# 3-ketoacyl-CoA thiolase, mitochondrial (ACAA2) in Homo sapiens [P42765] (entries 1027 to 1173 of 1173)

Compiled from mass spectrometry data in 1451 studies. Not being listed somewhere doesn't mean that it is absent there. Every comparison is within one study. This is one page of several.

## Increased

  human MM.1S multiple myeloma cells; E14 (1 µM, 18 h) vs DMSO: 2.2× (n=4)
  human MNT-1 melanoma cells; NPC1 knockout vs wild type: 1.7× (n=3)
  human MOLM-14 acute myeloid leukemia cells; 100 nM crenolanib vs DMSO control: 1.5× (n=3)
  human MOLM-14 acute myeloid leukemia cells; crenolanib plus HPI-1 combination vs DMSO control: 1.3× (n=3)
  primary human myotubes differentiated in culture from skeletal muscle myoblasts in serum-free medium; day 10 vs day 1 of differentiation, without IGF1: 1.8× (n=4)
  primary human myotubes differentiated in culture from skeletal muscle myoblasts in serum-free medium; day 10 vs day 1 of differentiation, with IGF1: 1.8× (n=4)
  human NB1 neuroblastoma cells; ALKAL2 with lorlatinib vs ALKAL2 alone, 24 h: 1.3× (n=2)
  pancreatic cells differentiated in vitro from human embryonic stem cell line HUES8; day 59 duct-like organoids vs day 13 pancreatic progenitors: 1.6× (n=3)
  human PaTu-8902 pancreatic cancer cells; 500 nM brequinar (7 days) vs DMSO: 1.8× (n=3)
  human PaTu-8902 pancreatic cancer cells; 5 uM brequinar (7 days) vs DMSO: 2.1× (n=3)
  human PaTu-8988T pancreatic cancer cells; 5 uM brequinar (24 h) vs DMSO: 1.4× (n=3)
  human ReNcell neural stem cells differentiated into neurons; day 8 vs day 0 of neuronal induction, 2D culture: 1.5× (n=2)
  human ReNcell neural stem cells differentiated into neurons; day 18 vs day 0 of neuronal induction, 2D culture: 1.7× (n=2)
  human ReNcell neural stem cells differentiated into neurons; day 3 vs day 0 of neuronal induction, 3D culture: 1.5× (n=2)
  human ReNcell neural stem cells differentiated into neurons; day 8 vs day 0 of neuronal induction, 3D culture: 1.5× (n=2)
  human ReNcell neural stem cells differentiated into neurons; day 18 vs day 0 of neuronal induction, 3D culture: 1.4× (n=2)
  in vitro differentiated human SGBS adipocytes; rosiglitazone vs DMSO (8 days): 1.8× (n=3)
  human SH-SY5Y neuroblastoma cells; retinoic acid in 10% FBS for 6 days vs undifferentiated: 1.7× (n=3)
  vastus lateralis skeletal muscle of adult men; long-term endurance training vs untrained, in men: 1.4× (n=9)
  vastus lateralis skeletal muscle of adult women; long-term endurance training vs untrained, in women: 1.4× (n=8)
  human SKOV3-IP1 ovarian cancer cells; 500 nM decitabine vs untreated: quantified only in decitabine (n=3)
  patient-derived SU-DIPGXIII diffuse midline glioma cells; FB23-2 (8 µM, 24 h) vs DMSO: 1.5× (n=3)
  human SUM159 breast cancer cells; MZ1-resistant vs parental: 3.3× (n=4)
  human SW620 colorectal cancer cells; oxaliplatin vs untreated, both with scramble siRNA: 3.5× (n=3)
  human SW620 colorectal cancer cells; oxaliplatin vs untreated, both with OGT knockdown: 2.9× (n=3)
  laser-microdissected grey matter of temporal cortex from human post-mortem brain; semantic dementia vs non-demented controls: 1.8× (n=22)
  human THP-1 cells; Semliki Forest virus infection vs mock: 1.9× (n=4)
  PMA-differentiated human THP-1 macrophages; MVA infection (12 h) vs mock-infected (12 h): 1.4× (n=2)
  PMA-differentiated human THP-1 macrophages; MVA infection with cytosine arabinoside (12 h) vs mock-infected (12 h): 1.3× (n=2)
  PMA-differentiated human THP-1 macrophages vs human THP-1 cells; PMA-differentiated M0 macrophages vs undifferentiated THP-1 monocytes: 4.1× (n=3)
  human thymus tissue; type B3 thymoma vs type A thymoma: 2.6× (n=5)
  human U251 glioblastoma cells under continuous temozolomide treatment; temozolomide for 6 days vs untreated: 1.6× (n=5)
  human U251 glioblastoma cells under continuous temozolomide treatment; temozolomide for 10 days vs untreated: 1.8× (n=5)
  chromatin fraction of human U2OS cells; H2O2 (60 min) vs untreated: 1.9× (n=4)
  human U937 promonocytic cells; DON vs untreated: 1.4× (n=3)
  human U937 promonocytic cells; DON plus prostratin vs untreated: 1.5× (n=3)

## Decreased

  human 22Rv1 prostate cancer cells vs human RWPE-1 benign prostate epithelial cells; 22Rv1 prostate cancer cells vs benign RWPE-1 cells, both in MEM: 3× (n=3)
  extracellular vesicles isolated from human amniotic fluid; term vs second trimester gestation: 2.8× (n=6)
  ascending colon biopsies from pediatric patients; ulcerative colitis affected area vs control: 1.5× (n=30)
  primary B cells isolated from human peripheral blood and cultured; EBV infection (2 days) vs uninfected: 1.7× (n=3)
  primary B cells isolated from human peripheral blood and cultured; EBV infection (4 days) vs uninfected: 1.5× (n=3)
  surgically resected breast tissue from patients with triple-negative breast cancer; triple-negative breast tumor vs matched adjacent non-tumor tissue: 2.6× (n=9)
  human BT-549 breast cancer cells vs human MCF-10A breast epithelial cells; BT-549 triple-negative breast cancer cells vs non-tumorigenic MCF-10A cells: 3.6× (n=9)
  human cerebral organoids derived from stem cells; day 25 vs day 0 of differentiation: 1.5× (n=4)
  human cerebral organoids derived from stem cells; day 43 vs day 0 of differentiation: 1.5× (n=4)
  human cerebral organoids derived from stem cells; day 70 vs day 0 of differentiation: 1.6× (n=4)
  human cerebral organoids derived from stem cells; day 120 vs day 0 of differentiation: 1.5× (n=4)
  primary chronic lymphocytic leukemia B cells from peripheral blood of patients, cultured ex vivo; 96 h after BCR stimulation vs before stimulation: 1.5× (n=6)
  colorectal carcinoma tissue vs colorectal adenoma tissue; colorectal cancer vs adenoma: 1.7× (n=30)
  10-week cortical organoids differentiated from human induced pluripotent stem cells vs human induced pluripotent stem cells (UCLiOO017-A-1 line); cortical organoids (IDMA medium) vs undifferentiated iPSCs: 1.6× (n=3)
  cultured human cells; covalent PIN1 inhibitor CL41 vs DMSO: 1.3× (n=2)
  embryoid bodies differentiated from human hi12 iPSCs vs human hi12 induced pluripotent stem cells; embryoid bodies vs iPSCs: 1.8× (n=3)
  microdissected parenchymal regions of pancreas from pancreatic ductal adenocarcinoma patients; neoplastic parenchyma vs histologically healthy acinar parenchyma: 1.7× (n=9)
  human HCT116 colorectal carcinoma cells; auranofin vs untreated control: 2.8× (n=3)
  hepatic progenitor cells (day 9 of differentiation) derived from human embryonic stem cells; HNF4A DNA-binding domain deletion vs wild type, at day 9: 1.6× (n=4)
  immature hepatocytes (day 16 of differentiation) derived from human embryonic stem cells; HNF4A DNA-binding domain deletion vs wild type, at day 16: 2.8× (n=4)
  human Huh7 cells; 10 µM DUBTAC A1 (48 h) vs DMSO: 2× (n=3)
  H9 human embryonic stem cells differentiating into induced neurons by NGN2 induction; day 12 vs day 0 of neuronal differentiation: 1.3× (n=2)
  human iPSC-derived NGN2-induced glial-free excitatory neurons (igNeurons) differentiated from iPSCs; day 15 vs day 9 of differentiation: 1.6× (n=3)
  human iPSC-derived NGN2-induced glial-free excitatory neurons (igNeurons) differentiated from iPSCs; day 40 neurons vs undifferentiated iPSCs: 1.9× (n=3)
  intestinal biopsies (ileum or colon) from newly diagnosed, treatment-naive patients and healthy controls; Crohn's disease vs healthy control: 1.7× (n=67)
  lysosomes isolated by Lyso-IP from human K562 CRISPRi cells (total lysosomal extract); MYLIP knockdown vs non-targeting control: 1.5× (n=3)
  adjacent non-tumour kidney tissue from patients with chromophobe renal cell carcinoma; chromophobe renal cell carcinoma tumour vs adjacent healthy kidney tissue: 3.9× (n=10)
  formalin-fixed paraffin-embedded kidney explant tissue from humans; diabetic kidney disease vs non-diseased kidney: 1.9× (n=5)
  kidney organoids differentiated from human induced pluripotent stem cells; day 34 vs day 22 of differentiation: 2.3× (n=3)
  liver tissue from patients with hepatocellular carcinoma; hepatocellular carcinoma tumor vs adjacent non-tumor tissue: 4.5× (n=124)
  liver tissue of hepatocellular carcinoma patients; hepatocellular carcinoma tumor vs matched adjacent non-tumor tissue: 5× (n=8)
  formalin-fixed paraffin-embedded liver tissue from patients with hepatocellular carcinoma; lymphocyte-rich hepatocellular carcinoma vs adjacent normal tissue: 2.5× (n=13)
  immune cell-depleted cell pellets (tumor, hepatocyte and stromal cells) from liver tissue of patients with hepatocellular carcinoma; hepatocellular carcinoma tumor vs adjacent non-tumorous liver: 2.1× (n=29)
  RIPA-soluble protein fraction of human liver tissue; severe alcohol-related hepatitis vs healthy liver: 2.9× (n=11)
  RIPA-insoluble protein fraction of human liver tissue; severe alcohol-related hepatitis vs healthy liver: 2.2× (n=11)
  human LNCaP prostate cancer cells vs human RWPE-1 benign prostate epithelial cells; LNCaP prostate cancer cells vs benign RWPE-1 cells, both in MEM: 12× (n=3)
  lung tissue of non-small cell lung cancer patients; lung tumor vs normal tumor-adjacent tissue: 1.8× (n=25)
  airway cells laser-microdissected from human lung tissue sections; fibrotic honeycomb airways vs non-fibrotic control airways: 1.5× (n=6)
  early-stage non-small cell lung cancer tumours; squamous cell carcinoma vs adenocarcinoma: 1.3× (n=32)
  human MCF7 breast cancer cells; long-term estrogen-deprived (LTED) cells in their own estrogen-free medium vs parental cells in normal medium: 1.6× (n=3)
  human MCF7 breast cancer cells; long-term estrogen deprivation vs parental regular medium: 1.5× (n=3)
  human MDA-MB-231 triple-negative breast cancer cells; TR-57 (150 nM, 48 h) vs DMSO vehicle: 3.1× (n=11)
  human MDA-MB-231 breast cancer cells vs human MCF-10A breast epithelial cells; MDA-MB-231 triple-negative breast cancer cells vs non-tumorigenic MCF-10A cells: 8× (n=9)
  3D neural stem cell spheroids derived from human SBAD2 iPSCs by neural induction vs human SBAD2 induced pluripotent stem cells; day 21 neural stem cells vs day 0 iPSCs: 2.8× (n=5)
  formalin-fixed paraffin-embedded pancreas tissue from people; pancreatic ductal adenocarcinoma vs normal: 1.8× (n=9)
  human induced pluripotent stem cell-derived retinal pigment epithelium monolayers; 48 h after enzymatic dissociation vs undissociated monolayer: 1.4× (n=3)
  human RPE1 cells; TBC1D20 knockout vs wild type: 3.3× (n=3)
  sonicate fluid from arthroplasty components removed at revision surgery from people; periprosthetic joint infection vs non-infectious arthroplasty failure: 2.9× (n=24)
  human pluripotent stem cells differentiating into cerebral organoids; 4 days vs 0 min of differentiation: 1.5× (n=4)
  human pluripotent stem cells differentiating into cerebral organoids; 8 days vs 0 min of differentiation: 1.4× (n=4)
  culture supernatant of human THP-1 cells; TNF plus cycloheximide (24 h) vs before treatment: 2.6× (n=4)
  human TIG-3 diploid fibroblasts; hTERT and SV40 large/small T immortalization vs parental cells: 2.3× (n=4)
  human TIG-3 diploid fibroblasts; hTERT and SV40 T antigen immortalized vs wild type: 1.7× (n=4)
  human U-2 OS osteosarcoma cells; 32 °C vs 37 °C in CPSF6 knockdown cells: 1.5× (n=4)
  visceral abdominal adipose tissue of adults; severe obesity vs non-obese controls: 1.6× (n=16)
  human WERI-RB1 retinoblastoma cells; etoposide-resistant WERI-ETOR vs parental WERI-RB1: 12× (n=5)

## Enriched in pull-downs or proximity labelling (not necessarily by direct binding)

  anti-FLAG pull-downs from human BT-12 atypical teratoid rhabdoid tumor cells; 3xFLAG-AMBRA1 pull-down vs 3xFLAG alone, both with pevonedistat: 2.2× (n=5)
  streptavidin pull-downs of mitochondrial fractions from human cultured cells expressing TurboID (BF) fusions; NDUFA9 pull-down vs mitochondrial-targeted control, empty vector, DMSO: 2.1× (n=3)
  streptavidin pull-downs of BioID-labelled proteins from human Flp-In T-REx 293 cells; RPAP3 BioID vs EGFP BioID, with FBS: quantified only in RPAP3 FBS (n=3)
  anti-FLAG pull-downs from human HaCaT keratinocytes expressing FLAG-tagged dengue virus envelope protein; wild-type envelope pull-down vs control pull-down: quantified only in HaCaT WT E (n=3)
  Strep-Tactin pull-downs from human HEK293 Flp-In T-REx cells stably expressing Strep-HA tagged bait proteins; PP1alpha pull-down vs GFP alone: quantified only in PP1alpha bait (n=3)
  streptavidin pull-downs of biotin-labelled proteins from human HEK293 cells expressing mitochondrial matrix-targeted APEX2; MTS-APEX2 labelling pull-down vs negative control: 24× (n=3)
  streptavidin pull-downs of biotinylated proteins from human HEK293 cells expressing split-TurboID constructs; RAB5C-SAMM50 split-TurboID vs SAMM50 C-terminal half alone, steady state: quantified only in RAB5C-SAMM50 split (n=3)
  anti-GFP pull-downs from human HEK293 cells; GFP-NRBP1 pull-down vs wild-type cells (no GFP), both treated with 0.5 M sorbitol for 30 min: 3.5× (n=5, technical repeats)
  anti-HA immunoprecipitates from human HEK293 Flp-In T-REx FAM136A knockout cells grown on glucose; HA-CCDC127 pull-down vs mock, both in FAM136A knockout cells: 2.3× (n=4)
  pull-downs of SFB-tagged proteins from human HEK293T cells; SFB-FAM134B pull-down vs SFB-empty pull-down, both with non-targeting siRNA: 2.5× (n=3)
  acyl-biotin exchange pull-downs from human HEK293T cells; with hydroxylamine vs without hydroxylamine: 7.6× (n=2)
  click chemistry streptavidin pull-downs (hydroxylamine eluted) from human HEK293T cells; alk-16 labelling vs DMSO, both hydroxylamine eluted: quantified only in alk-16 (n=3)
  anti-FLAG pull-downs from human Huh7 cells expressing FLAG-tagged dengue virus envelope protein; wild-type envelope pull-down vs control pull-down: 8.8× (n=3)

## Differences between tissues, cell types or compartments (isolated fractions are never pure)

  Homo sapiens; primary adipocytes vs stromal vascular fraction: 2.3× higher (n=7)
  extracellular vesicles isolated by density gradient from postmortem brain tissue of individuals with Alzheimer's disease; density fraction 4 (endo-lysosomal-enriched EVs) vs fraction 1 (plasma membrane-enriched EVs): 2.2× lower (n=8)
  FACS-sorted T cell populations from peripheral blood of healthy adult volunteers; MAIT cells vs non-MAIT CD3+ T cells: 2.6× higher (n=3)
  FACS-sorted T cell populations from peripheral blood of healthy adult volunteers; MAIT cells vs non-MAIT CD8+ T cells: 2.5× higher (n=3)
  Homo sapiens CD4+ T cells; membrane/organelle fraction vs cytosol, resting cells: 6.3× higher (n=3)
  Homo sapiens; CD8+ T cells vs B cells: 2.8× higher (n=4)
  Homo sapiens cultured cells; nucleus vs cytoplasm in mock-infected cells: 11× lower (n=4)
  Homo sapiens; cultured fibroblasts vs cultured keratinocytes: 3.5× higher (n=5)
  conditioned medium of human DiFi colorectal cancer cells; exomeres vs extracellular vesicle pellet, 2D culture: 13× higher (n=3)
  conditioned medium of human DiFi colorectal cancer cells; supermeres vs extracellular vesicle pellet, 2D culture: 9.7× higher (n=3)
  conditioned medium of human DiFi colorectal cancer cells; supermeres vs extracellular vesicle pellet, 3D culture: 4× lower (n=3)
  Homo sapiens; fibroblasts vs iPSCs: 2× lower (n=3)
  Homo sapiens; foreskin fibroblasts vs H9 embryonic stem cells: 1.6× lower (n=3)
  Homo sapiens; foreskin fibroblasts vs HS980 embryonic stem cells: 1.4× lower (n=3)
  Homo sapiens foreskin fibroblasts; nuclear vs cytoplasmic fraction, mock-infected: 4.8× lower (n=3)
  Homo sapiens; tumor cell regions vs cancer-associated fibroblast regions: 1.6× higher (n=3)
  Homo sapiens; HCT116 vs HCT15 cells, both with BSA vehicle: 6.1× lower (n=6)
  human HEK293T cells expressing cleavable epitope-tagged REEP5; microsomes vs cell lysate: 2.9× lower (n=3)
  human HEK293T cells expressing cleavable epitope-tagged SEC61b; microsomes vs cell lysate: 4.1× lower (n=3)
  Homo sapiens; hepatic stellate cells vs hepatocytes: 41× lower (n=3)
  Homo sapiens; HepG2 cells vs PH5CH hepatocytes: 2.6× higher (n=3)
  Homo sapiens; HLE cells vs PH5CH hepatocytes: 1.7× lower (n=3)
  Homo sapiens; Huh-7 Lunet hepatoma cells vs HEK293 cells: 2.9× higher (n=4)
  Homo sapiens; hiPS cells vs HEK293 cells, both carrying inducible KRAB-dCas9: 2.4× higher (n=3)
  extracellular vesicles from conditioned medium of human Jurkat cells; 100,000 g pellet vs 10,000 g pellet: 1.7× lower (n=3)
  Homo sapiens; KURAMOCHI vs OVSAHO cells: 2.1× lower (n=6)
  Homo sapiens; KURAMOCHI vs CAOV3 cells: 2× lower (n=6)
  Homo sapiens; liver sinusoidal endothelial cells vs hepatocytes: 110× lower (n=3)
  laser-microdissected formalin-fixed paraffin-embedded lung sections from people with idiopathic pulmonary fibrosis; blood vessels vs alveoli: 4× lower (n=3)
  Homo sapiens; MCF-7 vs HEK293 cells: 2.4× lower (n=3)
  extracellular vesicles from human MDA-MB-231 breast cancer cells; MoVes vs small EVs: 20× higher (n=3)
  Homo sapiens; monocytes vs CD8+ T cells: 1.7× lower (n=4)
  serum-free conditioned medium of human MRC5 lung fibroblasts; extracellular vesicle fraction vs soluble factor fraction: 11× higher (n=5)
  human neural stem cells; nucleus vs whole cell input: 3.1× lower (n=4)
  human neural stem cells; nucleus vs cytosol: 3.5× lower (n=4)
  Homo sapiens; RKO cells vs iPSCs: 1.7× lower (n=3)
  Homo sapiens skeletal muscle; type II vs type I fibers, before training: 1.9× lower (n=12)
  Homo sapiens skeletal muscle; type II vs type I fibers, before training: 2× lower (n=12)
  Homo sapiens; subacromial bursa vs supraspinatus tendon: 2.4× higher (n=7)
  Homo sapiens trophectoderm stem cells; extracellular vesicles vs whole cell lysate: 6.7× lower (n=6)
  Homo sapiens; type 2 vs type 1 fibres, before training: 1.6× lower (n=4)
  Homo sapiens; whole adipose tissue vs stromal vascular fraction: 1.6× higher (n=7)